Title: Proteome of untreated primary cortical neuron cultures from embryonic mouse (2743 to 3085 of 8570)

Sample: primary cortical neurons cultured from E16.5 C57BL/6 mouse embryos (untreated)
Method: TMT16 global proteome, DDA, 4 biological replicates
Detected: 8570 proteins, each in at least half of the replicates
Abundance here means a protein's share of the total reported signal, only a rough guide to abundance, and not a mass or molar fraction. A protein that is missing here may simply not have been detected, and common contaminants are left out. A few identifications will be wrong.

Cathepsin B (Ctsb): 100 ppm; 5'-3' exonuclease PLD3 (Pld3): 100 ppm; Ubiquitin-protein ligase E3C (Ube3c): 100 ppm; Copine-7 (Cpne7): 100 ppm; RNA-binding protein 10 (Rbm10): 100 ppm; Inhibitor of nuclear factor kappa-B kinase subunit beta (Ikbkb): 100 ppm; Guanine nucleotide-binding protein subunit alpha-13 (Gna13): 100 ppm; Prostaglandin F2 receptor negative regulator (Ptgfrn): 99 ppm; FRY like transcription coactivator (Fryl): 99 ppm; Swi5-dependent recombination DNA repair protein 1 homolog (Sfr1): 99 ppm; Peptidyl-prolyl cis-trans isomerase FKBP1B (Fkbp1b): 99 ppm; Guanine nucleotide-binding protein subunit alpha-11 (Gna11): 99 ppm; Protein IMPACT (Impact): 99 ppm; Receptor expression-enhancing protein 2 (Reep2): 99 ppm; Very low-density lipoprotein receptor (Vldlr): 99 ppm; NEDD4-like E3 ubiquitin-protein ligase WWP1 (Wwp1): 99 ppm; ADAM metallopeptidase with thrombospondin type 1 motif 3 (Adamts3): 99 ppm; B-cell receptor-associated protein 29 (Bcap29): 99 ppm; Tubulin polymerization-promoting protein (Tppp): 99 ppm; Mitogen-activated protein kinase 7 (Mapk7): 99 ppm; CCR4-NOT transcription complex subunit 9 (Cnot9): 99 ppm; Charged multivesicular body protein 1B1 (Chmp1b1): 99 ppm; Cyclin-dependent kinase 13 (Cdk13): 99 ppm; Protein zyg-11 homolog B (Zyg11b): 99 ppm; RWD domain-containing protein 1 (Rwdd1): 99 ppm; Coiled-coil domain-containing protein 25 (Ccdc25): 99 ppm; Serine/threonine-protein phosphatase 2A activator (Ptpa): 99 ppm; Alpha-mannosidase 2C1 (Man2c1): 99 ppm; Scaffold protein ILK (Ilk): 99 ppm; KRR1 small subunit processome component homolog (Krr1): 99 ppm.
Putative ATP-dependent RNA helicase DHX57 (Dhx57): 99 ppm; Ras-related protein Rab-18 (Rab18): 99 ppm; Dolichyl-diphosphooligosaccharide--protein glycosyltransferase 48 kDa subunit (Ddost): 99 ppm; Regulator of chromosome condensation (Rcc1): 99 ppm; Zinc finger protein ZPR1 (Zpr1): 98 ppm; Ras-related protein Rab-2B (Rab2b): 98 ppm; Vam6/Vps39-like protein (Vps39): 98 ppm; Opioid growth factor receptor-like protein 1 (Ogfrl1): 98 ppm; Electroneutral sodium bicarbonate exchanger 1 (Slc4a8): 98 ppm; Splicing factor 3B subunit 6 (Sf3b6): 98 ppm; ATP-dependent RNA helicase DDX3Y (Ddx3y): 98 ppm; Charged multivesicular body protein 2b (Chmp2b): 98 ppm; Zinc transporter ZIP6 (Slc39a6): 98 ppm; Regulation of nuclear pre-mRNA domain-containing protein 2 (Rprd2): 98 ppm; Autophagy-related protein 16-1 (Atg16l1): 98 ppm; Ribosomal protein S6 kinase delta-1 (Rps6kc1): 98 ppm; 2',5'-phosphodiesterase 12 (Pde12): 98 ppm; Inosine-5'-monophosphate dehydrogenase 1 (Impdh1): 98 ppm; Threonine synthase-like 1 (Thnsl1): 98 ppm; 2-hydroxyacyl-CoA lyase 2 (Ilvbl): 98 ppm; Cytochrome c oxidase subunit 6C (Cox6c): 98 ppm; Dystrophia myotonica WD repeat-containing protein (Dmwd): 98 ppm; Pre-mRNA-splicing factor SYF1 (Xab2): 98 ppm; Serine/arginine-rich splicing factor 9 (Srsf9): 98 ppm; Telomerase RNA component interacting RNase (Trir): 98 ppm; N-terminal EF-hand calcium-binding protein 2 (Necab2): 98 ppm; NADH dehydrogenase [ubiquinone] iron-sulfur protein 4, mitochondrial (Ndufs4): 98 ppm; Disco-interacting protein 2 homolog A (Dip2a): 98 ppm; Tudor and KH domain-containing protein (Tdrkh): 98 ppm; 4'-phosphopantetheine phosphatase (Pank4): 98 ppm.
AMP deaminase 2 (Ampd2): 98 ppm; Ganglioside GM2 activator (Gm2a): 97 ppm; Nuclease EXOG, mitochondrial (Exog): 97 ppm; Dual specificity calcium/calmodulin-dependent 3',5'-cyclic nucleotide phosphodiesterase 1C (Pde1c): 97 ppm; Charged multivesicular body protein 5 (Chmp5): 97 ppm; X-ray repair cross-complementing protein 6 (Xrcc6): 97 ppm; General transcription factor IIE subunit 1 (Gtf2e1): 97 ppm; ATPase GET3 (Get3): 97 ppm; A-kinase anchor protein 1, mitochondrial (Akap1): 97 ppm; Protein FAM98A (Fam98a): 97 ppm; Striatin-interacting protein 1 (Strip1): 97 ppm; Muscleblind-like protein 2 (Mbnl2): 97 ppm; Nuclear pore complex protein Nup54 (Nup54): 97 ppm; Ephrin type-B receptor 2 (Ephb2): 97 ppm; Ras-related protein Rab-12 (Rab12): 97 ppm; Acid ceramidase (Asah1): 97 ppm; Cytochrome b-c1 complex subunit 6, mitochondrial (Uqcrh): 97 ppm; Nuclear receptor subfamily 4 group A member 3 (Nr4a3): 97 ppm; Protein kinase C-binding protein NELL2 (Nell2): 97 ppm; SWI/SNF-related matrix-associated actin-dependent regulator of chromatin subfamily D member 3 (Smarcd3): 97 ppm; High mobility group nucleosome-binding domain-containing protein 3 (Hmgn3): 97 ppm; RalA-binding protein 1 (Ralbp1): 97 ppm; Core-binding factor subunit beta (Cbfb): 97 ppm; Transmembrane and coiled-coil domains protein 1 (Tmcc1): 97 ppm; Chromodomain-helicase-DNA-binding protein 8 (Chd8): 97 ppm; COP9 signalosome complex subunit 5 (Cops5): 96 ppm; Cytoplasmic protein NCK2 (Nck2): 96 ppm; E3 ubiquitin-protein ligase UBR3 (Ubr3): 96 ppm; Eukaryotic initiation factor 4A-II (Eif4a2): 96 ppm; Signal-induced proliferation-associated 1-like protein 3 (Sipa1l3): 96 ppm.
TBC1 domain family member 9B (Tbc1d9b): 96 ppm; Phosphatidylinositol-3,5-bisphosphate 3-phosphatase MTMR2 (Mtmr2): 96 ppm; Sphingosine-1-phosphate lyase 1 (Sgpl1): 96 ppm; Acyl-coenzyme A thioesterase MBLAC2 (Mblac2): 96 ppm; DBF4-type zinc finger-containing protein 2 homolog (Zdbf2): 96 ppm; Alpha-endosulfine (Ensa): 96 ppm; Spondin-1 (Spon1): 96 ppm; Glucocorticoid-induced transcript 1 protein (Glcci1): 96 ppm; SNF-related serine/threonine-protein kinase (Snrk): 96 ppm; Protein Niban 2 (Niban2): 96 ppm; ESF1 homolog (Esf1): 96 ppm; RNA-binding protein Musashi homolog 2 (Msi2): 96 ppm; XK-related protein 4 (Xkr4): 96 ppm; Peptidyl-prolyl cis-trans isomerase G (Ppig): 96 ppm; Transcriptional repressor CTCF (Ctcf): 96 ppm; Cadherin EGF LAG seven-pass G-type receptor 2 (Celsr2): 96 ppm; Bifunctional polynucleotide phosphatase/kinase (Pnkp): 96 ppm; Glutaredoxin-1 (Glrx): 95 ppm; Calsyntenin-3 (Clstn3): 95 ppm; FYVE, RhoGEF and PH domain-containing protein 1 (Fgd1): 95 ppm; Kv channel-interacting protein 4 (Kcnip4): 95 ppm; CCR4-NOT transcription complex subunit 3 (Cnot3): 95 ppm; Coiled-coil domain-containing protein 12 (Ccdc12): 95 ppm; Mitochondrial fission regulator 1-like (Mtfr1l): 95 ppm; Peroxisomal N(1)-acetyl-spermine/spermidine oxidase (Paox): 95 ppm; Anoctamin-8 (Ano8): 95 ppm; FAST kinase domain-containing protein 4 (Tbrg4): 95 ppm; RNA-binding protein 12B-B (Rbm12b2): 95 ppm; Beclin-1 (Becn1): 95 ppm; Eukaryotic translation initiation factor 1b (Eif1b): 95 ppm.
DnaJ homolog subfamily B member 12 (Dnajb12): 95 ppm; Protein PRRC1 (Prrc1): 95 ppm; COP9 signalosome complex subunit 7a (Cops7a): 95 ppm; Aftiphilin (Aftph): 95 ppm; Immunoglobulin superfamily containing leucine-rich repeat protein 2 (Islr2): 95 ppm; Adenylate cyclase type 5 (Adcy5): 95 ppm; Retinol dehydrogenase 11 (Rdh11): 95 ppm; H(+)/Cl(-) exchange transporter 3 (Clcn3): 95 ppm; Tomoregulin-1 (Tmeff1): 95 ppm; Ubiquitin carboxyl-terminal hydrolase 30 (Usp30): 95 ppm; Isochorismatase domain-containing protein 1 (Isoc1): 95 ppm; Epoxide hydrolase 1 (Ephx1): 95 ppm; Chromatin target of PRMT1 protein (Chtop): 95 ppm; Serine/threonine-protein kinase B-raf (Braf): 94 ppm; ATP-dependent RNA helicase SUPV3L1, mitochondrial (Supv3l1): 94 ppm; Glycogen phosphorylase, liver form (Pygl): 94 ppm; Coronin-2B (Coro2b): 94 ppm; Gamma-adducin (Add3): 94 ppm; Serine/threonine-protein phosphatase PP1-alpha catalytic subunit (Ppp1ca): 94 ppm; Protein bicaudal D homolog 1 (Bicd1): 94 ppm; UV radiation resistance-associated protein (Uvrag): 94 ppm; SANT and BTB domain regulator of class switch recombination (Sanbr): 94 ppm; Mitogen-activated protein kinase kinase kinase 4 (Map3k4): 94 ppm; Metabotropic glutamate receptor 7 (Grm7): 94 ppm; Spliceosome-associated protein CWC15 homolog (Cwc15): 94 ppm; Histone deacetylase 1 (Hdac1): 94 ppm; Dynactin subunit 3 (Dctn3): 94 ppm; Centrosomal protein of 63 kDa (Cep63): 94 ppm; Corrinoid adenosyltransferase MMAB (Mmab): 94 ppm; CXXC-type zinc finger protein 1 (Cxxc1): 94 ppm.
Prenylcysteine oxidase 1-like (Pcyox1l): 94 ppm; Growth/differentiation factor 10 (Gdf10): 94 ppm; Guanine nucleotide exchange protein SMCR8 (Smcr8): 94 ppm; Adhesion G protein-coupled receptor L2 (Adgrl2): 94 ppm; G patch domain-containing protein 1 (Gpatch1): 94 ppm; A-type voltage-gated potassium channel KCND2 (Kcnd2): 94 ppm; Acyl-coenzyme A thioesterase 1 (Acot1): 94 ppm; Microfibrillar-associated protein 1B (Mfap1b/Mfap1a): 94 ppm; Probable G-protein coupled receptor 162 (Gpr162): 94 ppm; IQ calmodulin-binding motif-containing protein 1 (Iqcb1): 94 ppm; Glucose-induced degradation protein 8 homolog (Gid8): 94 ppm; Leucine-rich repeat flightless-interacting protein 2 (Lrrfip2): 94 ppm; Acidic leucine-rich nuclear phosphoprotein 32 family member B (Anp32b): 94 ppm; Charged multivesicular body protein 7 (Chmp7): 94 ppm; Protein NDRG1 (Ndrg1): 94 ppm; N-acetyl-D-glucosamine kinase (Nagk): 94 ppm; Protocadherin gamma B6 (Pcdhgb6): 93 ppm; Mitochondrial carnitine/acylcarnitine carrier protein (Slc25a20): 93 ppm; Annexin A2 (Anxa2): 93 ppm; Complex I intermediate-associated protein 30, mitochondrial (Ndufaf1): 93 ppm; DDB1- and CUL4-associated factor 1 (Dcaf1): 93 ppm; Palmitoyl thioesterase CPT1C (Cpt1c): 93 ppm; KH domain-containing RNA-binding protein QKI (Qki): 93 ppm; Acidic fibroblast growth factor intracellular-binding protein (Fibp): 93 ppm; Cleavage and polyadenylation specificity factor subunit 6 (Cpsf6): 93 ppm; Alsin (Als2): 93 ppm; Pumilio homolog 3 (Pum3): 93 ppm; Methionine aminopeptidase 2 (Metap2): 93 ppm; Alanyl-tRNA editing protein Aarsd1 (Aarsd1): 93 ppm; Mevalonate kinase (Mvk): 93 ppm.
Proteasome subunit alpha type-5 (Psma5): 93 ppm; MAM domain-containing glycosylphosphatidylinositol anchor protein 1 (Mdga1): 92 ppm; Calcium/calmodulin-dependent protein kinase kinase 1 (Camkk1): 92 ppm; Pleckstrin homology domain-containing family A member 6 (Plekha6): 92 ppm; Nuclear inhibitor of protein phosphatase 1 (Ppp1r8): 92 ppm; Protein arginine methyltransferase NDUFAF7, mitochondrial (Ndufaf7): 92 ppm; Cytohesin-2 (Cyth2): 92 ppm; Guanine nucleotide exchange factor DBS (Mcf2l): 92 ppm; Pre-rRNA-processing protein TSR2 homolog (Tsr2): 92 ppm; Serine/threonine-protein kinase PAK 5 (Pak5): 92 ppm; E3 ubiquitin-protein ligase RNF14 (Rnf14): 92 ppm; Protein FAM3C (Fam3c): 92 ppm; Histone-lysine N-methyltransferase 2D (Kmt2d): 92 ppm; Vesicular glutamate transporter 2 (Slc17a6): 92 ppm; Elongation factor Ts, mitochondrial (Tsfm): 92 ppm; [Pyruvate dehydrogenase (acetyl-transferring)] kinase isozyme 1, mitochondrial (Pdk1): 92 ppm; Transmembrane emp24 domain-containing protein 4 (Tmed4): 92 ppm; Annexin A3 (Anxa3): 92 ppm; NADH-cytochrome b5 reductase 1 (Cyb5r1): 92 ppm; Forkhead box protein K1 (Foxk1): 92 ppm; Probable N-acetyltransferase 14 (Nat14): 92 ppm; Poly(A) polymerase alpha (Papola): 92 ppm; ADP-ribose pyrophosphatase, mitochondrial (Nudt9): 92 ppm; Large ribosomal subunit protein uL1m (Mrpl1): 91 ppm; Zinc finger SWIM domain-containing protein 8 (Zswim8): 91 ppm; Vacuolar protein sorting-associated protein 37B (Vps37b): 91 ppm; Eukaryotic translation initiation factor 4E (Eif4e): 91 ppm; Retinoid-inducible serine carboxypeptidase (Scpep1): 91 ppm; Contactin-2 (Cntn2): 91 ppm; Axin interactor, dorsalization-associated protein (Aida): 91 ppm.
Prolyl 4-hydroxylase subunit alpha-1 (P4ha1): 91 ppm; Contactin-5 (Cntn5): 91 ppm; Histone PARylation factor 1 (Hpf1): 91 ppm; Neurogranin (Nrgn): 91 ppm; H(+)/Cl(-) exchange transporter 6 (Clcn6): 91 ppm; Quinone oxidoreductase-like protein 1 (Cryzl1): 91 ppm; Nuclear cap-binding protein subunit 2 (Ncbp2): 91 ppm; BRISC complex subunit Abraxas 2 (Abraxas2): 91 ppm; Breast cancer anti-estrogen resistance protein 1 (Bcar1): 91 ppm; Nucleus accumbens-associated protein 1 (Nacc1): 91 ppm; Chromobox protein homolog 5 (Cbx5): 90 ppm; Leucine zipper protein 1 (Luzp1): 90 ppm; Cell division control protein 42 homolog (Cdc42): 90 ppm; Ras-related protein Rab-39A (Rab39a): 90 ppm; Glycerol kinase (Gk): 90 ppm; Bone morphogenetic protein receptor type-2 (Bmpr2): 90 ppm; WASH complex subunit 4 (Washc4): 90 ppm; Endophilin-A3 (Sh3gl3): 90 ppm; Ephrin type-A receptor 4 (Epha4): 90 ppm; Cytochrome c oxidase subunit 5A, mitochondrial (Cox5a): 90 ppm; Unconventional myosin-IXa (Myo9a): 90 ppm; Importin subunit alpha-7 (Kpna6): 90 ppm; Potassium/sodium hyperpolarization-activated cyclic nucleotide-gated channel 4 (Hcn4): 90 ppm; Transmembrane emp24 domain-containing protein 10 (Tmed10): 90 ppm; UPF0729 protein C18orf32 homolog (Q91WE4): 90 ppm; Serine/arginine-rich splicing factor 6 (Srsf6): 90 ppm; Endonuclease domain-containing 1 protein (Endod1): 90 ppm; Inactive hydroxysteroid dehydrogenase-like protein 1 (Hsdl1): 90 ppm; Cytochrome c oxidase assembly factor 7 (Coa7): 90 ppm; Inositol polyphosphate-5-phosphatase A (Inpp5a): 90 ppm.
Glutathione peroxidase 1 (Gpx1): 90 ppm; NIF3-like protein 1 (Nif3l1): 89 ppm; Sodium/calcium exchanger 2 (Slc8a2): 89 ppm; Choline transporter-like protein 2 (Slc44a2): 89 ppm; Proteasome inhibitor PI31 subunit (Psmf1): 89 ppm; Receptor-type tyrosine-protein phosphatase eta (Ptprj): 89 ppm; Proteasome subunit alpha type-2 (Psma2): 89 ppm; Tyrosine--tRNA ligase, mitochondrial (Yars2): 89 ppm; Mitochondrial-processing peptidase subunit beta (Pmpcb): 89 ppm; Ring finger protein 113A2 (Rnf113a2): 89 ppm; Gamma-glutamylcyclotransferase (Ggct): 89 ppm; Signal recognition particle receptor subunit beta (Srprb): 89 ppm; Sulfhydryl oxidase 2 (Qsox2): 89 ppm; WD repeat-containing protein 91 (Wdr91): 89 ppm; RIKEN cDNA D430041D05 gene (D430041D05Rik): 89 ppm; Phosphoinositide 3-kinase regulatory subunit 4 (Pik3r4): 89 ppm; Serine racemase (Srr): 89 ppm; Noelin (Olfm1): 89 ppm; Clavesin-1 (Clvs1): 89 ppm; RNA helicase aquarius (Aqr): 89 ppm; Acylamino-acid-releasing enzyme (Apeh): 89 ppm; Sec1 family domain-containing protein 2 (Scfd2): 89 ppm; Tubulin--tyrosine ligase (Ttl): 89 ppm; Coilin (Coil): 89 ppm; Coiled-coil domain-containing protein 124 (Ccdc124): 88 ppm; Tyrosine-protein kinase ABL1 (Abl1): 88 ppm; Trimethylguanosine synthase (Tgs1): 88 ppm; Large ribosomal subunit protein eL22 (Rpl22): 88 ppm; Sodium/potassium-transporting ATPase subunit beta-3 (Atp1b3): 88 ppm; Protein NDNF (Ndnf): 88 ppm.
Glutathione synthetase (Gss): 88 ppm; Cingulin (Cgn): 88 ppm; Protein scribble homolog (Scrib): 88 ppm; Translation initiation factor eIF2B subunit alpha (Eif2b1): 88 ppm; Protein pelota homolog (Pelo): 88 ppm; VPS10 domain-containing receptor SorCS3 (Sorcs3): 88 ppm; Exonuclease 3'-5' domain-containing protein 2 (Exd2): 88 ppm; Ras-related protein Rab-8B (Rab8b): 88 ppm; Alpha-1,6-mannosylglycoprotein 6-beta-N-acetylglucosaminyltransferase A (Mgat5): 88 ppm; Mitogen-activated protein kinase kinase kinase kinase 3 (Map4k3): 88 ppm; Sodium/potassium-transporting ATPase subunit alpha-2 (Atp1a2): 88 ppm; Endosome/lysosome-associated apoptosis and autophagy regulator family member 2 (Elapor2): 88 ppm; Ubiquitin carboxyl-terminal hydrolase 11 (Usp11): 88 ppm; Metal transporter CNNM2 (Cnnm2): 88 ppm; Acylphosphatase-2 (Acyp2): 88 ppm; Polyglutamine-binding protein 1 (Pqbp1): 88 ppm; Astrocytic phosphoprotein PEA-15 (Pea15): 88 ppm; p21-activated protein kinase-interacting protein 1 (Pak1ip1): 88 ppm; E3 ubiquitin-protein ligase ARIH1 (Arih1): 88 ppm; Netrin receptor UNC5C (Unc5c): 88 ppm; Protein kinase C gamma type (Prkcg): 88 ppm; Putative RNA-binding protein 15B (Rbm15b): 88 ppm; Lon protease homolog 2, peroxisomal (Lonp2): 88 ppm; LIM domain and actin-binding protein 1 (Lima1): 88 ppm; Katanin p80 WD40 repeat-containing subunit B1 (Katnb1): 88 ppm; Argininosuccinate synthase (Ass1): 88 ppm; SH2/SH3 adapter protein Nck1 (Nck1): 88 ppm; Cyclin-dependent kinase 16 (Cdk16): 88 ppm; Microtubule-associated tumor suppressor candidate 2 homolog (Mtus2): 88 ppm; Nuclear valosin-containing protein-like (Nvl): 88 ppm.
Alanine--tRNA ligase, mitochondrial (Aars2): 88 ppm; CAAX prenyl protease 1 homolog (Zmpste24): 88 ppm; Ubiquitin carboxyl-terminal hydrolase (Usp31): 88 ppm; Endoplasmic reticulum mannosyl-oligosaccharide 1,2-alpha-mannosidase (Man1b1): 88 ppm; 2-aminoethanethiol dioxygenase (Ado): 88 ppm; PDZ and LIM domain protein 5 (Pdlim5): 87 ppm; Dyslexia-associated protein KIAA0319-like protein (Kiaa0319l): 87 ppm; Sorting nexin-5 (Snx5): 87 ppm; Iron-sulfur clusters transporter ABCB7, mitochondrial (Abcb7): 87 ppm; Calcium uniporter protein, mitochondrial (Mcu): 87 ppm; Cullin-9 (Cul9): 87 ppm; ATP synthase F(0) complex subunit f, mitochondrial (Atp5mf): 87 ppm; Proline-rich transmembrane protein 2 (Prrt2): 87 ppm; Zinc finger E-box-binding homeobox 2 (Zeb2): 87 ppm; Mitochondrial intermediate peptidase (Mipep): 87 ppm; Serine/threonine-protein kinase TAO3 (Taok3): 87 ppm; Transmembrane protein 87A (Tmem87a): 87 ppm; Stromal interaction molecule 1 (Stim1): 87 ppm; Proto-oncogene tyrosine-protein kinase Src (Src): 87 ppm; Conserved oligomeric Golgi complex subunit 2 (Cog2): 87 ppm; Ataxin-1 (Atxn1): 87 ppm; Probable U3 small nucleolar RNA-associated protein 11 (Utp11): 87 ppm; Cleavage and polyadenylation specificity factor subunit 7 (Cpsf7): 87 ppm; Autophagy-related protein 2 homolog B (Atg2b): 87 ppm; Serine/threonine-protein phosphatase 4 regulatory subunit 2 (Ppp4r2): 87 ppm; Mitochondrial amidoxime reducing component 2 (Mtarc2): 86 ppm; Ezrin (Ezr): 86 ppm; Disks large homolog 5 (Dlg5): 86 ppm; Thioredoxin domain-containing protein 12 (Txndc12): 86 ppm; Serine/threonine-protein kinase 24 (Stk24): 86 ppm.
Ribosomal protein S6 kinase alpha-2 (Rps6ka2): 86 ppm; Protocadherin gamma A11 (Pcdhga11): 86 ppm; Structural maintenance of chromosomes protein 2 (Smc2): 86 ppm; Cytoplasmic FMR1-interacting protein 1 (Cyfip1): 86 ppm; SWI/SNF-related matrix-associated actin-dependent regulator of chromatin subfamily A member 1 (Smarca1): 86 ppm; Ran-binding protein 9 (Ranbp9): 86 ppm; U3 small nucleolar ribonucleoprotein protein MPP10 (Mphosph10): 86 ppm; PNMA family member 8B (Pnma8b): 86 ppm; N-alpha-acetyltransferase 10 (Naa10): 86 ppm; Peptidyl-prolyl cis-trans isomerase FKBP8 (Fkbp8): 86 ppm; MICAL-like protein 1 (Micall1): 86 ppm; Putative phospholipase B-like 2 (Plbd2): 86 ppm; G-protein coupled receptor-associated sorting protein 2 (Gprasp2): 86 ppm.